Cell surface glycoproteins of the human ARH-77 B-cell line [1-178 of 2496]

Surface glycoproteins on live ARH-77 cells were oxidised with periodate, labelled with biotin hydrazide and captured on neutravidin beads for mass spectrometry. ARH-77 was used as a myeloma model, although it is an Epstein–Barr virus-positive line with features of a lymphoblastoid B cell. These are the parental cells, not the bortezomib-resistant derivative.

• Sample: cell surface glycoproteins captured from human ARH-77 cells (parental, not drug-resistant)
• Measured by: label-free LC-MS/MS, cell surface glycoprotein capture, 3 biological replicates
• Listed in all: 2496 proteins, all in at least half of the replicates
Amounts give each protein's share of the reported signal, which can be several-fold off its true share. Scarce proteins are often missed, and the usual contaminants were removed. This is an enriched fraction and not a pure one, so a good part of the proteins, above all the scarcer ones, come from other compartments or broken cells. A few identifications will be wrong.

| Gene | Accession | Protein name | Amount (%) | Known location |
| --- | --- | --- | --- | --- |
| SLC3A2 | P08195 | Amino acid transporter heavy chain SLC3A2 | 5.3 | apical cell membrane and cell membrane |
| HLA-DRB1 | P01911 | HLA class II histocompatibility antigen, DRB1 beta chain | 3.7 | cell membrane and endoplasmic reticulum |
| ATP1A1 | P05023 | Sodium/potassium-transporting ATPase subunit alpha-1 | 3.1 | cell membrane and basolateral cell membrane |
| TFRC | P02786 | Transferrin receptor protein 1 | 2.6 | cell membrane and melanosome |
| TUBB4B | P68371 | Tubulin beta-4B chain | 2.1 | cytoplasm and cytoskeleton |
| EEF1A1/EEF1A1P5 | P68104 | Elongation factor 1-alpha 1 | 1.9 | cytoplasm and nucleus |
| TUBA1B | P68363 | Tubulin alpha-1B chain | 1.9 | cytoplasm and cytoskeleton |
| ACTB | P60709 | Actin, cytoplasmic 1 | 1.6 | cytoplasm and cytoskeleton |
| ATP1B3 | P54709 | Sodium/potassium-transporting ATPase subunit beta-3 | 1.6 | apical cell membrane and basolateral cell membrane |
| SLC25A5 | P05141 | ADP/ATP translocase 2 | 1.4 | mitochondrion and membrane |
| BSG | P35613 | Basigin | 1.4 | melanosome and cell membrane |
| ICAM1 | P05362 | Intercellular adhesion molecule 1 | 1.4 | membrane |
| HLA-DRA | P01903 | HLA class II histocompatibility antigen, DR alpha chain | 1.3 | cell membrane and endoplasmic reticulum |
| HLA-DQB1 | P01920 | HLA class II histocompatibility antigen, DQ beta 1 chain | 1.3 | cell membrane and endoplasmic reticulum |
| PRKDC | P78527 | DNA-dependent protein kinase catalytic subunit | 1.1 | nucleus and nucleolus |
| CD48 | P09326 | CD48 antigen | 1 | cell membrane and membrane raft |
| RPS9 | P46781 | Small ribosomal subunit protein uS4 | 0.97 | cytoplasm and nucleus |
| HLA-DPB1 | P04440 | HLA class II histocompatibility antigen, DP beta 1 chain | 0.93 | cell membrane and endoplasmic reticulum |
| SLC7A5 | Q01650 | Large neutral amino acids transporter small subunit 1 | 0.91 | apical cell membrane and cell membrane |
| RPL4 | P36578 | Large ribosomal subunit protein uL4 | 0.91 | cytoplasm |
| ATP5F1A | P25705 | ATP synthase F(1) complex subunit alpha, mitochondrial | 0.85 | mitochondrion and cell membrane |
| HSP90AB1 | P08238 | Heat shock protein HSP 90-beta | 0.84 | cytoplasm and melanosome |
| PTPRC | P08575 | Receptor-type tyrosine-protein phosphatase C | 0.83 | cell membrane and membrane raft |
| RPS3 | P23396 | Small ribosomal subunit protein uS3 | 0.79 | cytoplasm and nucleus |
| SLC29A1 | Q99808 | Equilibrative nucleoside transporter 1 | 0.73 | basolateral cell membrane and apical cell membrane |
| HNRNPU | Q00839 | Heterogeneous nuclear ribonucleoprotein U | 0.69 | nucleus and chromosome |
| SLC1A5 | Q15758 | Neutral amino acid transporter B(0) | 0.64 | cell membrane and melanosome |
| RPL10 | P27635 | Large ribosomal subunit protein uL16 | 0.62 | cytoplasm |
| RAN | P62826 | GTP-binding nuclear protein Ran | 0.62 | nucleus and cytoplasm |
| HLA-DQA1 | P01909 | HLA class II histocompatibility antigen, DQ alpha 1 chain | 0.61 | cell membrane and endoplasmic reticulum |
| ATP1B1 | P05026 | Sodium/potassium-transporting ATPase subunit beta-1 | 0.59 | cell membrane and apical cell membrane |
| HSPA8 | P11142 | Heat shock cognate 71 kDa protein | 0.55 | cytoplasm and melanosome |
| ABCC1 | P33527 | Multidrug resistance-associated protein 1 | 0.54 | cell membrane and basolateral cell membrane |
| RPS2 | P15880 | Small ribosomal subunit protein uS5 | 0.53 | cytoplasm and nucleus |
| CD44 | P16070 | CD44 antigen | 0.53 | cell membrane and cell projection |
| ITGA4 | P13612 | Integrin alpha-4 | 0.5 | membrane |
| RPS11 | P62280 | Small ribosomal subunit protein uS17 | 0.48 | cytoplasm and nucleus |
| RPS3A | P61247 | Small ribosomal subunit protein eS1 | 0.47 | cytoplasm and nucleus |
| RPL28 | P46779 | Large ribosomal subunit protein eL28 | 0.47 | cytoplasm |
| ABCC4 | O15439 | ATP-binding cassette sub-family C member 4 | 0.46 | basolateral cell membrane and apical cell membrane |
| RPL13 | P26373 | Large ribosomal subunit protein eL13 | 0.43 | cytoplasm |
| SPN | P16150 | Leukosialin | 0.37 | membrane and cell projection |
| TUBB | P07437 | Tubulin beta chain | 0.37 | cytoplasm and cytoskeleton |
| RPL21 | P46778 | Large ribosomal subunit protein eL21 | 0.37 | cytoplasm and cytosol |
| HSPA5 | P11021 | Endoplasmic reticulum chaperone BiP | 0.36 | endoplasmic reticulum and melanosome |
| H4C1 | P62805 | Histone H4 | 0.34 | nucleus and chromosome |
| SLC12A2 | P55011 | Solute carrier family 12 member 2 | 0.34 | basolateral cell membrane |
| TUFM | P49411 | Elongation factor Tu, mitochondrial | 0.34 | mitochondrion |
| FAS | P25445 | Tumor necrosis factor receptor superfamily member 6 | 0.34 | cell membrane and membrane raft |
| SLAMF6 | Q96DU3 | SLAM family member 6 | 0.33 | cell membrane |
| HSP90B1 | P14625 | Endoplasmin | 0.33 | endoplasmic reticulum and sarcoplasmic reticulum lumen |
| SLC1A4 | P43007 | Neutral amino acid transporter A | 0.32 | membrane and melanosome |
| FCER2 | P06734 | Low affinity immunoglobulin epsilon Fc receptor | 0.31 | cell membrane and secreted |
| ITGB7 | P26010 | Integrin beta-7 | 0.3 | cell membrane |
| RPL17 | P18621 | Large ribosomal subunit protein uL22 | 0.3 | cytoplasm |
| LY75 | O60449 | Lymphocyte antigen 75 | 0.29 | membrane |
| CD70 | P32970 | CD70 antigen | 0.29 | cell membrane |
| RPL18A | Q02543 | Large ribosomal subunit protein eL20 | 0.28 | cytoplasm |
| PCCB | P05166 | Propionyl-CoA carboxylase beta chain, mitochondrial | 0.28 | mitochondrion |
| MYH9 | P35579 | Myosin-9 | 0.27 | cytoplasm and cytoskeleton |
| MCM7 | P33993 | DNA replication licensing factor MCM7 | 0.27 | nucleus and chromosome |
| RPL11 | P62913 | Large ribosomal subunit protein uL5 | 0.27 | nucleus and nucleolus |
| RPL24 | P83731 | Large ribosomal subunit protein eL24 | 0.27 | cytoplasm |
| DYNC1H1 | Q14204 | Cytoplasmic dynein 1 heavy chain 1 | 0.26 | cytoplasm and cytoskeleton |
| CD22 | P20273 | B-cell receptor CD22 | 0.26 | cell membrane |
| RPS23 | P62266 | Small ribosomal subunit protein uS12 | 0.25 | cytoplasm and cytosol |
| RPS15A | P62244 | Small ribosomal subunit protein uS8 | 0.24 | cytoplasm and nucleus |
| RPL23 | P62829 | Large ribosomal subunit protein uL14 | 0.24 | cytoplasm |
| LILRB1 | Q8NHL6 | Leukocyte immunoglobulin-like receptor subfamily B member 1 | 0.24 | cell membrane and secreted |
| NOP56 | O00567 | Nucleolar protein 56 | 0.23 | nucleus and nucleolus |
| ADGRE5 | P48960 | Adhesion G protein-coupled receptor E5 | 0.23 | cell membrane and secreted |
| RPL18 | Q07020 | Large ribosomal subunit protein eL18 | 0.23 | cytoplasm and cytosol |
| RPL7 | P18124 | Large ribosomal subunit protein uL30 | 0.23 | cytoplasm |
| HLA-DPA1 | P20036 | HLA class II histocompatibility antigen, DP alpha 1 chain | 0.22 | cell membrane and endoplasmic reticulum |
| RPS6 | P62753 | Small ribosomal subunit protein eS6 | 0.22 | cytoplasm and nucleus |
| RPS14 | P62263 | Small ribosomal subunit protein uS11 | 0.22 | cytoplasm and nucleus |
| HYOU1 | Q9Y4L1 | Hypoxia up-regulated protein 1 | 0.22 | endoplasmic reticulum |
| SLC12A6 | Q9UHW9 | Solute carrier family 12 member 6 | 0.21 | cell membrane and basolateral cell membrane |
| UQCRC2 | P22695 | Cytochrome b-c1 complex subunit 2, mitochondrial | 0.21 | mitochondrion |
| ENO1 | P06733 | Alpha-enolase | 0.21 | cytoplasm and cell membrane |
| EPRS1 | P07814 | Bifunctional glutamate/proline--tRNA ligase | 0.21 | cytoplasm and cytosol |
| RPS16 | P62249 | Small ribosomal subunit protein uS9 | 0.21 | cytoplasm and nucleus |
| SLC2A1 | P11166 | Solute carrier family 2, facilitated glucose transporter member 1 | 0.2 | cell membrane and melanosome |
| FBL | P22087 | rRNA 2'-O-methyltransferase fibrillarin | 0.19 | nucleus and nucleolus |
| BST2 | Q10589 | Bone marrow stromal antigen 2 | 0.18 | Golgi and cell membrane |
| PHB2 | Q99623 | Prohibitin-2 | 0.18 | mitochondrion and cytoplasm |
| RPL27A | P46776 | Large ribosomal subunit protein uL15 | 0.18 | cytoplasm |
| PLXNB2 | O15031 | Plexin-B2 | 0.18 | cell membrane |
| SLC4A7 | Q9Y6M7 | Sodium bicarbonate cotransporter 3 | 0.18 | basolateral cell membrane and apical cell membrane |
| PDIA3 | P30101 | Protein disulfide-isomerase A3 | 0.17 | endoplasmic reticulum and melanosome |
| VIM | P08670 | Vimentin | 0.17 | cytoplasm and cytoskeleton |
| HSPD1 | P10809 | 60 kDa heat shock protein, mitochondrial | 0.17 | mitochondrion |
| ATP5F1B | P06576 | ATP synthase F(1) complex subunit beta, mitochondrial | 0.17 | mitochondrion |
| H2BC21/H2BC3/H2BC17/… | Q16778 | Histone H2B type 2-E | 0.17 | nucleus and chromosome |
| RPL19 | P84098 | Large ribosomal subunit protein eL19 | 0.17 | cytoplasm |
| TNFRSF8 | P28908 | Tumor necrosis factor receptor superfamily member 8 | 0.16 | cell membrane and cytoplasm |
| SCARB1 | Q8WTV0 | Scavenger receptor class B member 1 | 0.16 | cell membrane and membrane |
| SLC25A3 | Q00325 | Solute carrier family 25 member 3 | 0.16 | mitochondrion |
| HSPA9 | P38646 | Stress-70 protein, mitochondrial | 0.16 | mitochondrion and nucleus |
| NAMPT | P43490 | Nicotinamide phosphoribosyltransferase | 0.16 | nucleus and cytoplasm |
| NOP58 | Q9Y2X3 | Nucleolar protein 58 | 0.16 | nucleus and nucleolus |
| KHDRBS1 | Q07666 | KH domain-containing, RNA-binding, signal transduction-associated protein 1 | 0.16 | nucleus and cytoplasm |
| IARS1 | P41252 | Isoleucine--tRNA ligase, cytoplasmic | 0.16 | cytoplasm and cytosol |
| CAD | P27708 | Multifunctional protein CAD | 0.16 | cytoplasm and nucleus |
| ICAM3 | P32942 | Intercellular adhesion molecule 3 | 0.16 | membrane |
| HLA-B | P01889 | HLA class I histocompatibility antigen, B alpha chain | 0.15 | cell membrane and endoplasmic reticulum |
| CLTC | Q00610 | Clathrin heavy chain 1 | 0.15 | cytoplasmic vesicle membrane and membrane |
| DDX5 | P17844 | Probable ATP-dependent RNA helicase DDX5 | 0.15 | nucleus and nucleolus |
| CAND1 | Q86VP6 | Cullin-associated NEDD8-dissociated protein 1 | 0.15 | cytoplasm and nucleus |
| HNRNPH1 | P31943 | Heterogeneous nuclear ribonucleoprotein H | 0.15 | nucleus and nucleoplasm |
| NPM1 | P06748 | Nucleophosmin | 0.15 | nucleus and nucleolus |
| RPL7A | P62424 | Large ribosomal subunit protein eL8 | 0.15 | cytoplasm |
| ATP11C | Q8NB49 | Phospholipid-transporting ATPase IG | 0.15 | cell membrane and endoplasmic reticulum |
| RPN1 | P04843 | Dolichyl-diphosphooligosaccharide--protein glycosyltransferase subunit 1 | 0.14 | endoplasmic reticulum and melanosome |
| H3C1/H3-4 | P68431 | Histone H3.1 | 0.14 | nucleus and chromosome |
| TENM3 | Q9P273 | Teneurin-3 | 0.14 | cell membrane and cell projection |
| RPL3 | P39023 | Large ribosomal subunit protein uL3 | 0.14 | nucleus and nucleolus |
| DDX21 | Q9NR30 | Nucleolar RNA helicase 2 | 0.13 | nucleus and nucleolus |
| IGSF8 | Q969P0 | Immunoglobulin superfamily member 8 | 0.13 | cell membrane |
| LNPEP | Q9UIQ6 | Leucyl-cystinyl aminopeptidase | 0.13 | cell membrane and secreted |
| DDX39A | O00148 | ATP-dependent RNA helicase DDX39A | 0.13 | nucleus and cytoplasm |
| TCP1 | P17987 | T-complex protein 1 subunit alpha | 0.13 | cytoplasm and cytosol |
| SLC2A3/SLC2A14 | P11169 | Solute carrier family 2, facilitated glucose transporter member 3 | 0.13 | cell membrane and perikaryon |
| RPL26 | P61254 | Large ribosomal subunit protein uL24 | 0.13 | cytoplasm |
| LBR | Q14739 | Delta(14)-sterol reductase LBR | 0.13 | nucleus and endoplasmic reticulum |
| RPS27 | P42677 | Small ribosomal subunit protein eS27 | 0.13 | cytoplasm and nucleus |
| SLC5A6 | Q9Y289 | Sodium-dependent multivitamin transporter | 0.13 | cell membrane and apical cell membrane |
| IMMT | Q16891 | MICOS complex subunit MIC60 | 0.13 | mitochondrion |
| ANO6 | Q4KMQ2 | Anoctamin-6 | 0.12 | cell membrane |
| ITGB1 | P05556 | Integrin beta-1 | 0.12 | cell membrane and cell projection |
| RPL37A | P61513 | Large ribosomal subunit protein eL43 | 0.12 | cytoplasm |
| NT5E | P21589 | 5'-nucleotidase | 0.12 | cell membrane |
| SLC38A5 | Q8WUX1 | Sodium-coupled neutral amino acid transporter 5 | 0.12 | cell membrane |
| GCN1 | Q92616 | Stalled ribosome sensor GCN1 | 0.12 | cytoplasm |
| ATP5F1C | P36542 | ATP synthase F(1) complex subunit gamma, mitochondrial | 0.12 | mitochondrion |
| RACK1 | P63244 | Small ribosomal subunit protein RACK1 | 0.12 | cell membrane and cytoplasm |
| TOP2A | P11388 | DNA topoisomerase 2-alpha | 0.12 | cytoplasm and nucleus |
| PARP1 | P09874 | Poly [ADP-ribose] polymerase 1 | 0.12 | chromosome and nucleus |
| SMARCA5 | O60264 | SWI/SNF-related matrix-associated actin-dependent regulator of chromatin subfamily A member 5 | 0.12 | nucleus and chromosome |
| CNTN1 | Q12860 | Contactin-1 | 0.11 | cell membrane |
| NRCAM | Q92823 | Neuronal cell adhesion molecule | 0.11 | cell membrane and cell projection |
| GAPDH | P04406 | Glyceraldehyde-3-phosphate dehydrogenase | 0.11 | cytoplasm and cytosol |
| PTPRA | P18433 | Receptor-type tyrosine-protein phosphatase alpha | 0.11 | cell membrane and cell junction |
| RPL13A | P40429 | Large ribosomal subunit protein uL13 | 0.11 | cytoplasm |
| HNRNPM | P52272 | Heterogeneous nuclear ribonucleoprotein M | 0.11 | nucleus and nucleolus |
| CD58 | P19256 | Lymphocyte function-associated antigen 3 | 0.11 | cell membrane |
| ADGRL2 | O95490 | Adhesion G protein-coupled receptor L2 | 0.11 | postsynaptic cell membrane |
| PCMT1 | P22061 | Protein-L-isoaspartate(D-aspartate) O-methyltransferase | 0.11 | cytoplasm and cytosol |
| CD53 | P19397 | Leukocyte surface antigen CD53 | 0.1 | cell membrane and cell junction |
| SF3B1 | O75533 | Splicing factor 3B subunit 1 | 0.1 | nucleus |
| ACTC1/ACTA1/ACTG2/… | P68032 | Actin, alpha cardiac muscle 1 | 0.1 | cytoplasm and cytoskeleton |
| IL3RA | P26951 | Interleukin-3 receptor subunit alpha | 0.1 | cell membrane |
| CR2 | P20023 | Complement receptor type 2 | 0.1 | cell membrane |
| NUP93 | Q8N1F7 | Nuclear pore complex protein Nup93 | 0.099 | nucleus and nuclear pore complex |
| CDK1 | P06493 | Cyclin-dependent kinase 1 | 0.098 | nucleus and cytoplasm |
| ATAD3A | Q9NVI7 | ATPase family AAA domain-containing protein 3A | 0.098 | mitochondrion |
| SLC43A3 | Q8NBI5 | Equilibrative nucleobase transporter 1 | 0.097 | basolateral cell membrane |
| EEF2 | P13639 | Elongation factor 2 | 0.096 | cytoplasm and nucleus |
| H2AC20/H2AC18/H2AC14/… | Q16777 | Histone H2A type 2-C | 0.095 | nucleus and chromosome |
| SLC38A1 | Q9H2H9 | Sodium-coupled neutral amino acid symporter 1 | 0.093 | cell membrane |
| PRPF8 | Q6P2Q9 | Pre-mRNA-processing-splicing factor 8 | 0.093 | nucleus |
| ENTPD1 | P49961 | Ectonucleoside triphosphate diphosphohydrolase 1 | 0.091 | membrane and caveola |
| F11R | Q9Y624 | Junctional adhesion molecule A | 0.09 | cell junction and tight junction |
| PHB1 | P35232 | Prohibitin 1 | 0.09 | mitochondrion and nucleus |
| CD47 | Q08722 | Leukocyte surface antigen CD47 | 0.088 | cell membrane |
| RNF213 | Q63HN8 | E3 ubiquitin-protein ligase RNF213 | 0.088 | cytoplasm and cytosol |
| CANX | P27824 | Calnexin | 0.087 | endoplasmic reticulum and mitochondrion |
| HSP90AA1 | P07900 | Heat shock protein HSP 90-alpha | 0.087 | nucleus and cytoplasm |
| HSPB1 | P04792 | Heat shock protein beta-1 | 0.087 | cytoplasm and nucleus |
| SMC1A | Q14683 | Structural maintenance of chromosomes protein 1A | 0.087 | nucleus and chromosome |
| RPL9 | P32969 | Large ribosomal subunit protein uL6 | 0.085 | cytoplasm |
| STT3A | P46977 | Dolichyl-diphosphooligosaccharide--protein glycosyltransferase subunit STT3A | 0.085 | endoplasmic reticulum |
| DHX15 | O43143 | ATP-dependent RNA helicase DHX15 | 0.085 | nucleus and nucleolus |
| ICAM2 | P13598 | Intercellular adhesion molecule 2 | 0.084 | membrane and cell projection |
| RPLP0/RPLP0P6 | P05388 | Large ribosomal subunit protein uL10 | 0.084 | nucleus and cytoplasm |
| NUP210 | Q8TEM1 | Nuclear pore membrane glycoprotein 210 | 0.083 | nucleus and nuclear pore complex |
| CNNM3 | Q8NE01 | Metal transporter CNNM3 | 0.083 | cell membrane |
| TUBA4A | P68366 | Tubulin alpha-4A chain | 0.082 | cytoplasm and cytoskeleton |

HLA class II chains (DR, DQ and DP) are among the most intense proteins, together with the transferrin receptor, CD48, ICAM1 and CD45 (PTPRC). That pattern fits a B-lymphoblastoid surface more than a mature plasma cell. The multidrug transporters ABCC1 and ABCC4 are also prominent.